## Utp11l (U3 small nucleolar RNA-associated protein 11), Rattus norvegicus [B5DF84]

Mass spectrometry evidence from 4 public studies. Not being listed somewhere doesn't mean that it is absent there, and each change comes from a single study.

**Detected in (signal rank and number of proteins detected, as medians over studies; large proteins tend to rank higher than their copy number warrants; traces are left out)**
* R28 cells [no. 2700 of 4200 (1 study)]
* INS-1 cells [no. 3100 of 5000 (1 study)]

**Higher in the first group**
* membrane-enriched fraction of rat L6 myoblast cell line differentiated into myotubes | 7-day myotubes vs undifferentiated myoblasts | 1.4-fold (n=3)

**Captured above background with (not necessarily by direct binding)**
* streptavidin pull-downs of biotinylated proteins from neonatal rat ventricular cardiomyocytes expressing BioID2 | Cypher-BioID2 pull-down vs BioID2 alone | 25-fold (n=3)